**TMX3, TMX3 protein in Bos taurus**

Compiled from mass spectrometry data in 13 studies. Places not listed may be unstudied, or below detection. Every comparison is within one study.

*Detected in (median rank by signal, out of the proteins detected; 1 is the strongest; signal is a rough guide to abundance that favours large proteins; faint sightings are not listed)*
• cumulus cells; no. 580 of 2100 (1 study)
• granulosa cells; no. 950 of 4100 (1 study)
• MDBK cells; no. 880 of 3100 (1 study)
• MDBK cells (Bos taurus with Caprine alphaherpesvirus 1); no. 1000 of 3100 (1 study)
• arcuate nucleus; no. 1500 of 4300 (1 study)
• embryo; no. 1000 of 1700 (1 study)
• 8-12 cell embryo; no. 980 of 1600 (1 study)
• anterior pituitary; no. 1600 of 3800 (1 study)
• rumen epithelium; no. 1500 of 3000 (1 study)
• endometrial epithelial cells; no. 1100 of 1700 (1 study)
• testis; no. 2100 of 4400 (1 study)
• kidney; no. 3100 of 5200 (1 study)

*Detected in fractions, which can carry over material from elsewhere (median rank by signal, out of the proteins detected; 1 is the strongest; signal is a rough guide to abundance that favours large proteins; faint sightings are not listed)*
• lens cortex, insoluble fraction; no. 120 of 1200 (1 study)
• rod outer segments, membranes; no. 700 of 2900 (1 study)